# CUT1 – 3-ketoacyl-CoA synthase 6 in Arabidopsis thaliana

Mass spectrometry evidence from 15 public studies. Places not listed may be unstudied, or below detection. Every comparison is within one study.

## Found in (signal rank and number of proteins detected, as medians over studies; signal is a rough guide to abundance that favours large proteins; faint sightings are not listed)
- leaf epidermis  rank 960 of 3700 (1 study)
- leaf epidermis (Arabidopsis thaliana with Fusarium graminearum)  rank 1000 of 3600 (1 study)
- rosette  rank 1700 of 3600 (2 studies, 840 to 2500)
- leaf  rank 1600 of 3200 (3 studies, 1100 to 2200)
- seedling  rank 3800 of 5800 (3 studies, 2400 to 4200)
- seed  rank 5200 of 7800 (1 study)

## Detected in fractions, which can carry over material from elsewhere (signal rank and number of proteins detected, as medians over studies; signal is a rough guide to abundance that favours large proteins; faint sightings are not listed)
- inflorescence, nuclei-enriched extract  rank 270 of 3200 (1 study)

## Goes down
- leaves of 28-day-old Arabidopsis thaliana plants | pNHP1 line vs wild type | 1.9x (n=3)
- leaves of 28-day-old Arabidopsis thaliana plants | pNHP2 line vs wild type | 2x (n=3)
- Arabidopsis thaliana Col-0 plants | carbon starvation vs control with carbon | 2x (n=4)
- Arabidopsis thaliana plants | carbon starvation vs control with carbon, in atg5 knockout | 9.5x (n=4)
- Arabidopsis thaliana plants | carbon starvation vs control with carbon, in atg8 nine-gene mutant | 3.3x (n=4)

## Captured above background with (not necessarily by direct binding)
- streptavidin pull-downs of biotinylated proteins from 4-day-old Arabidopsis thaliana seedlings | PNET1-TurboID pull-down vs wild type | quantified only in PNET1-TurboID (n=2)

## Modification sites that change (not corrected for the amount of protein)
- K331 ubiquitination (K-ε-GG) (Q9XF43): 10-day-old Arabidopsis thaliana seedlings | dexamethasone (10 µM, 6 h, VND7 induction) vs mock, in VND7-VP16-GR line | quantified only in VND7 mock (n=4)
- K496 ubiquitination (K-ε-GG) (Q9XF43): 10-day-old Arabidopsis thaliana seedlings | dexamethasone (10 µM, 6 h, VND7 induction) vs mock, in VND7-VP16-GR line | 2.9x lower (n=4)